## Homo sapiens FLOT1, Flotillin-1 (entries 1 to 250 of 1250)

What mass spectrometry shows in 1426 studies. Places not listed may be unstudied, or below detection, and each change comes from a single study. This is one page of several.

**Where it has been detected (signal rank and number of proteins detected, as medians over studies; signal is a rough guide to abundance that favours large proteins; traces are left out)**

* infected red blood cells (Plasmodium falciparum with Homo sapiens)  rank 70 of 1900 (1 study)
* CHLA-266 cells  rank 84 of 2700 (1 study)
* proximal tubular epithelial cells  rank 180 of 6400 (1 study)
* perirhinal cortex  rank 180 of 4900 (1 study)
* MD55A3 cells  rank 320 of 7700 (1 study)
* saliva (microbial community with Homo sapiens)  rank 140 of 1400 (1 study)
* temporal cortex  rank 290 of 4800 (2 studies, 270 to 320)
* CA1 region of hippocampus  rank 310 of 5300 (1 study)
* blood neutrophils  rank 250 of 3500 (10 studies, middle half 220 to 290)
* entorhinal cortex  rank 310 of 4800 (1 study)
* OECM-1 cells  rank 360 of 6700 (1 study)
* D283 Med cells  rank 460 of 9600 (1 study)
* iPSC-derived cardioids  rank 320 of 4600 (1 study)
* mesangial cells  rank 400 of 6800 (1 study)
* red blood cells  rank 110 of 520 (8 studies, middle half 78 to 170)
* reticulocytes  rank 160 of 1200 (1 study)
* myospheres  rank 240 of 2500 (1 study)
* intervertebral disc (Homo sapiens with Mycobacterium tuberculosis)  rank 190 of 1400 (1 study)
* NCI-H838 cells  rank 280 of 3100 (1 study)
* prefrontal cortex  rank 360 of 5000 (2 studies, 270 to 450)
* low-density neutrophils  rank 290 of 3200 (1 study)
* HFE145 cells  rank 260 of 2400 (1 study)
* DKFZ-BT66 cells  rank 400 of 5700 (1 study)
* neutrophils  rank 280 of 2900 (5 studies, 210 to 370)
* cerebral thrombus  rank 120 of 530 (1 study)
* RCC4 cells  rank 450 of 6300 (1 study)
* honeycomb cyst airway  rank 360 of 3500 (1 study)
* TT cells  rank 550 of 8100 (1 study)
* ocular surface  rank 250 of 1600 (1 study)
* NCI-H660 cells  rank 620 of 9500 (1 study)
* SU.86.86 cells  rank 580 of 7900 (1 study)
* HFFF-TERT fibroblasts (Homo sapiens with human cytomegalovirus)  rank 490 of 5800 (1 study)
* endothelial cells  rank 440 of 4300 (1 study)
* KGN cells  rank 440 of 4100 (3 studies, 370 to 1100)
* retinal pigment epithelium  rank 580 of 7100 (1 study)
* alveolar type 2 epithelial cells  rank 360 of 2600 (1 study)
* LGG275 astrocytoma cells  rank 510 of 5300 (1 study)
* iris  rank 370 of 2800 (1 study)
* SW1710 cells  rank 350 of 2500 (1 study)
* skull  rank 470 of 4200 (2 studies, 400 to 540)
* NBL-S cells  rank 450 of 3900 (1 study)
* synovial membrane  rank 620 of 7000 (1 study)
* cultured adipocytes  rank 580 of 6000 (1 study)
* TIG-3 cells  rank 620 of 6700 (1 study)
* intervertebral disc  rank 280 of 1400 (1 study)
* pericytes  rank 620 of 6500 (1 study)
* MCF7-TR cells  rank 430 of 3100 (1 study)
* tumor  rank 610 of 6200 (1 study)
* pheochromocytoma cells  rank 470 of 3600 (1 study)
* skull bone marrow  rank 530 of 4300 (1 study)
* cerebral cortex  rank 600 of 5500 (5 studies, 500 to 870)
* liver sinusoidal endothelial cells  rank 670 of 6800 (1 study)
* VM-Cub-1 cells  rank 400 of 2400 (1 study)
* GSC456 glioblastoma stem cells  rank 690 of 7000 (1 study)
* valve interstitial cells  rank 720 of 7600 (1 study)
* acute myeloid leukemia cells  rank 550 of 4300 (1 study)
* thrombus  rank 360 of 1800 (2 studies, 250 to 460)
* PNT1A cells  rank 620 of 5300 (1 study)
* skin-derived mast cells  rank 550 of 4100 (1 study)
* pelvis bone marrow  rank 640 of 5500 (1 study)
* bone marrow reticulocytes  rank 360 of 1700 (1 study)
* QBI-293 cells  rank 720 of 7000 (1 study)
* nasal mucosa  rank 540 of 4000 (1 study)
* brain  rank 580 of 4500 (4 studies, 510 to 700)
* hippocampus  rank 570 of 4100 (4 studies, 230 to 990)
* thoracic aorta  rank 730 of 6800 (1 study)
* MEG-01 cells  rank 760 of 7300 (2 studies, 500 to 1000)
* mural thrombus  rank 370 of 1700 (1 study)
* lens  rank 260 of 880 (2 studies, 150 to 380)
* iPSC-derived astrocytes  rank 740 of 6800 (4 studies, 420 to 1200)
* pelvis  rank 660 of 5400 (1 study)
* anterior lens capsule  rank 680 of 5500 (1 study)
* induced hepatocytes  rank 710 of 5900 (1 study)
* lung microvascular endothelial cells  rank 630 of 4600 (1 study)
* naive T cells  rank 690 of 5400 (1 study)
* lentoid bodies  rank 880 of 8700 (1 study)
* craniopharyngioma  rank 560 of 3600 (1 study)
* SeAx cells  rank 560 of 3500 (1 study)
* glioblastoma stem cells  rank 510 of 2900 (2 studies, 370 to 650)
* iPSC-derived cardiac cells  rank 790 of 6800 (1 study)
* Mast97 cells  rank 900 of 8700 (1 study)
* medulloblastoma tumor  rank 880 of 8300 (1 study)
* iPSC-derived microglia  rank 780 of 6500 (3 studies, 470 to 1100)
* cortical organoids  rank 680 of 4900 (4 studies, 310 to 930)
* NUGC-4 cells  rank 470 of 2300 (1 study)
* 1411H cells  rank 440 of 2100 (1 study)
* Huh7 cells (Homo sapiens with SARS coronavirus)  rank 790 of 6500 (1 study)
* small airway  rank 500 of 2600 (1 study)
* peripheral blood mononuclear cells  rank 760 of 5900 (5 studies, 460 to 1300)
* adipose tissue mast cells  rank 540 of 3000 (1 study)
* Flp-In T-REx 293 cells  rank 900 of 8300 (1 study)
* Calu-3 cells  rank 850 of 7400 (2 studies, 450 to 1200)
* SK-N-SH cells  rank 570 of 3300 (1 study)
* WI-38 cells  rank 500 of 2500 (1 study)
* cervical squamous cell carcinoma cells  rank 790 of 6300 (1 study)
* MDA-MB-231-LM2 cells  rank 750 of 5600 (1 study)
* vertebra  rank 760 of 5700 (1 study)
* UT-7 cells  rank 770 of 5900 (1 study)
* U251 cells  rank 740 of 5400 (3 studies, 560 to 1900)
* MAST109 cells  rank 940 of 8700 (1 study)
* Huh7 cells (Homo sapiens with MERS coronavirus)  rank 840 of 6900 (1 study)
* cardiac microtissue  rank 580 of 3300 (1 study)
* skin mast cells  rank 560 of 2900 (1 study)
* differentiated neural progenitor cells  rank 790 of 5900 (1 study)
* colon goblet cells  rank 840 of 6800 (1 study)
* platelets  rank 590 of 3300 (6 studies, 260 to 750)
* HFFF2 cells  rank 840 of 6700 (1 study)
* Purkinje cells  rank 600 of 3400 (1 study)
* kidney  rank 650 of 3900 (5 studies, 580 to 860)
* trigeminal ganglion  rank 500 of 2300 (1 study)
* skin tumor  rank 840 of 6500 (1 study)
* Ewing sarcoma cells  rank 890 of 7300 (1 study)
* QH cells  rank 620 of 3500 (1 study)
* glioblastoma tumor  rank 590 of 3100 (1 study)
* cardiac endothelial cells  rank 960 of 8400 (1 study)
* COR-L24 cells  rank 970 of 8500 (1 study)
* PEO1 cells  rank 840 of 6300 (1 study)
* thyroid gland  rank 680 of 4100 (2 studies, 290 to 1100)
* temporal artery  rank 690 of 4200 (1 study)
* temporal lobe  rank 650 of 3800 (1 study)
* astrocytes (Homo sapiens with Human immunodeficiency virus 1 with Severe acute respiratory syndrome coronavirus 2)  rank 800 of 5600 (1 study)
* skeletal muscle myotubes  rank 630 of 3400 (2 studies, 310 to 940)
* high-grade glioma  rank 630 of 3500 (2 studies, 160 to 1100)
* adipocytes  rank 660 of 3700 (2 studies, 570 to 750)
* HSMM-C3 cells  rank 700 of 4100 (1 study)
* 1321N1 cells  rank 1100 of 11000 (1 study)
* mammary xenograft tumor (Homo sapiens with Mus musculus)  rank 980 of 8100 (1 study)
* medulloblastoma  rank 960 of 7700 (2 studies, 850 to 1100)
* cerebellum  rank 680 of 3700 (5 studies, 440 to 1100)
* pericytes (Homo sapiens with Human immunodeficiency virus 1 with Severe acute respiratory syndrome coronavirus 2)  rank 900 of 6500 (1 study)
* CHME3 cells  rank 680 of 3800 (1 study)
* hepatocyte-like cells  rank 640 of 3300 (1 study)
* occipital artery  rank 730 of 4200 (1 study)
* KCNR cells  rank 1000 of 8700 (1 study)
* chronic lymphocytic leukemia cells  rank 700 of 3800 (3 studies, 660 to 780)
* A549 cells (Homo sapiens with Human adenovirus C serotype 5)  rank 840 of 5600 (1 study)
* NLF cells  rank 670 of 3600 (1 study)
* NCI-H292 cells  rank 510 of 2000 (1 study)
* cancer-associated fibroblasts  rank 930 of 6700 (2 studies, 840 to 1000)
* astrocytes (Homo sapiens with Severe acute respiratory syndrome coronavirus 2)  rank 850 of 5600 (1 study)
* CD8+ CAR-T cells  rank 910 of 6400 (1 study)
* A1847 cells  rank 760 of 4400 (1 study)
* MKN45 cells  rank 560 of 2400 (1 study)
* HFFF-TERT fibroblasts (Homo sapiens with Vaccinia virus)  rank 960 of 6900 (2 studies, 910 to 1000)
* muscle-tendon tissue  rank 630 of 3000 (1 study)
* A549-hACE2 cells  rank 950 of 6700 (1 study)
* epithelium overlying fibroblastic foci  rank 580 of 2500 (1 study)
* Patu-T cells  rank 610 of 2800 (1 study)
* gingival fibroblasts (Homo sapiens with Human alphaherpesvirus 1)  rank 840 of 5200 (1 study)
* blood platelets  rank 510 of 1900 (3 studies, 400 to 590)
* HFFF-TERT fibroblasts (Homo sapiens with Human betaherpesvirus 5)  rank 980 of 7000 (2 studies, 820 to 1100)
* lung airway cells  rank 450 of 1500 (1 study)
* SKOV3-IP1 cells  rank 930 of 6300 (1 study)
* vertebra bone marrow  rank 870 of 5400 (1 study)
* glioma stem cells  rank 990 of 7000 (3 studies, 710 to 1100)
* HFF-1 cells (Homo sapiens with Human betaherpesvirus 5)  rank 840 of 5100 (1 study)
* sputum  rank 600 of 2600 (1 study)
* HEL92.1.7 cells  rank 900 of 5800 (1 study)
* iPSC-derived dopaminergic neurons  rank 1100 of 8800 (1 study)
* embryoid bodies  rank 1000 of 7200 (1 study)
* pancreatic tumor epithelium  rank 670 of 3200 (1 study)
* leukocytes  rank 350 of 880 (1 study)
* HCA2 fibroblasts  rank 530 of 2000 (1 study)
* KYSE-270 cells  rank 1100 of 8300 (1 study)
* HFFF-TERT fibroblasts  rank 1000 of 6900 (2 studies, 950 to 1000)
* CD4+ CAR-T cells  rank 860 of 5100 (1 study)
* liver spheroids  rank 730 of 3700 (2 studies, 670 to 790)
* LNCaP AI cells  rank 990 of 6700 (1 study)
* glomerulus  rank 520 of 1800 (4 studies, 380 to 620)
* CD4+ T cells  rank 1100 of 7700 (3 studies, 680 to 1100)
* microglia  rank 1000 of 7200 (1 study)
* pericytes (Homo sapiens with Severe acute respiratory syndrome coronavirus 2)  rank 980 of 6500 (1 study)
* Calu-3 cells (Homo sapiens with Severe acute respiratory syndrome coronavirus 2)  rank 1100 of 7400 (4 studies, 610 to 1500)
* vestibular schwannoma  rank 280 of 530 (1 study)
* OV231 cells  rank 1000 of 7200 (1 study)
* iPSC-derived podocytes  rank 720 of 3400 (1 study)
* A549-hACE2 cells (Homo sapiens with Severe acute respiratory syndrome coronavirus 2)  rank 1000 of 6700 (1 study)
* H441 cells  rank 1100 of 7600 (3 studies, 97 to 1300)
* HEL cells  rank 920 of 5500 (1 study)
* GAMG cells  rank 1000 of 7000 (2 studies, 860 to 1200)
* pancreatic cancer cells  rank 980 of 6300 (3 studies, 510 to 1300)
* osteoblasts  rank 1000 of 7100 (1 study)
* interventricular septum  rank 920 of 5400 (1 study)
* parietal cortex  rank 760 of 3700 (1 study)
* ovarian tumor  rank 1100 of 7300 (3 studies, 870 to 1400)
* middle temporal gyrus  rank 720 of 3200 (1 study)
* amygdala  rank 520 of 1700 (1 study)
* brain microvascular endothelial cells  rank 880 of 4900 (5 studies, 630 to 1300)
* right ventricle myocardium  rank 650 of 2600 (1 study)
* neuroepithelial stem cells  rank 720 of 3200 (1 study)
* iPSC-derived cardiomyocytes  rank 870 of 4600 (8 studies, middle half 700 to 1100)
* blood  rank 390 of 950 (3 studies, 32 to 450)
* olfactory neuroepithelial cells  rank 690 of 2900 (1 study)
* Huh7 cells  rank 1100 of 7200 (11 studies, middle half 840 to 1700)
* neural stem cells  rank 1200 of 8400 (2 studies, 1100 to 1200)
* hepatic stellate cells  rank 1000 of 6400 (1 study)
* RMG-1 cells  rank 650 of 2500 (1 study)
* glomeruli  rank 520 of 1600 (3 studies, 450 to 710)
* SUIT-2.028 cells  rank 540 of 1700 (1 study)
* SK-N-SH cells (Homo sapiens with Japanese encephalitis virus)  rank 740 of 3200 (1 study)
* foreskin fibroblasts  rank 710 of 3000 (3 studies, 620 to 1600)
* dentate gyrus  rank 910 of 4900 (1 study)
* trophectoderm stem cells  rank 720 of 3000 (1 study)
* RH36 cells  rank 860 of 4300 (1 study)
* left ventricle  rank 930 of 5000 (5 studies, 850 to 1900)
* tumor pericytes  rank 980 of 5600 (1 study)
* kidney cortex  rank 900 of 4600 (2 studies, 810 to 980)
* Hep3B2.1-7 cells  rank 1100 of 6600 (1 study)
* monocytes (Homo sapiens with Zika virus)  rank 710 of 2800 (1 study)
* granulosa cells  rank 840 of 4000 (4 studies, 370 to 1400)
* bile  rank 610 of 2000 (2 studies, 530 to 690)
* peripheral nerve  rank 290 of 450 (1 study)
* NB1 cells  rank 1200 of 8300 (2 studies, 700 to 1800)
* testicular peritubular cells  rank 690 of 2600 (2 studies, 500 to 870)
* SH-SY5Y cells  rank 1100 of 7100 (15 studies, middle half 780 to 1400)
* embryonic stem cells  rank 1100 of 7100 (6 studies, 840 to 1600)
* metastatic pancreatic ductal adenocarcinoma tumor  rank 1100 of 7000 (1 study)
* SK-N-SH cells (Homo sapiens with West Nile virus)  rank 770 of 3200 (1 study)
* A549 cells (Homo sapiens with Influenza A virus)  rank 1200 of 7100 (4 studies, 800 to 1400)
* gingival crevicular fluid (Homo sapiens with microbial community)  rank 680 of 2500 (1 study)
* adrenal medulla  rank 680 of 2400 (1 study)
* iPSC-derived cortical neurons  rank 1000 of 5500 (2 studies, 800 to 1200)
* HBLAK cells  rank 680 of 2400 (1 study)
* motor cortex  rank 770 of 3000 (1 study)
* ARPE-19 cells  rank 1100 of 6600 (2 studies, 660 to 1600)
* olfactory mucosa  rank 810 of 3300 (1 study)
* H9 embryonic stem cells  rank 950 of 4600 (1 study)
* A549 cells  rank 1100 of 6300 (28 studies, middle half 910 to 1600)
* memory T cells  rank 1100 of 5500 (1 study)
* HCCLM3 cells  rank 1100 of 5800 (1 study)
* podocytes  rank 770 of 2900 (1 study)
* olfactory bulb  rank 790 of 3000 (2 studies, 750 to 820)
* MRC-5 cells (Homo sapiens with Simian adenovirus Y25 with Severe acute respiratory syndrome coronavirus 2)  rank 1100 of 5900 (1 study)
* LS180 cells  rank 1500 of 11000 (1 study)
* dermal fibroblasts  rank 1000 of 5300 (10 studies, middle half 930 to 1700)
* aortic smooth muscle cells  rank 1000 of 5300 (1 study)
* urinary bladder  rank 800 of 3100 (2 studies, 410 to 1200)
* differentiated SH-SY5Y cells  rank 520 of 1300 (1 study)
* 3D bone model  rank 830 of 3300 (1 study)
* placental villi  rank 820 of 3200 (1 study)
* cholangiocytes  rank 1300 of 7500 (1 study)
* frontal cortex  rank 880 of 3700 (5 studies, 340 to 1300)
* fibroblasts (Homo sapiens with Murine respirovirus)  rank 1200 of 7300 (1 study)
* iPSC-derived astrocytes (Homo sapiens with JC polyomavirus)  rank 1300 of 7600 (1 study)
* IMR-90 cells  rank 1300 of 7500 (1 study)
* fibroblasts (Homo sapiens with Human betaherpesvirus 5)  rank 1200 of 6900 (1 study)
* midbrain organoids  rank 1200 of 6300 (1 study)
* BEAS-2B cells  rank 1000 of 5100 (2 studies, 880 to 1200)
* pancreatic neuroendocrine neoplasm  rank 1200 of 7000 (1 study)
* MRC-5 cells  rank 870 of 3500 (3 studies, 810 to 2000)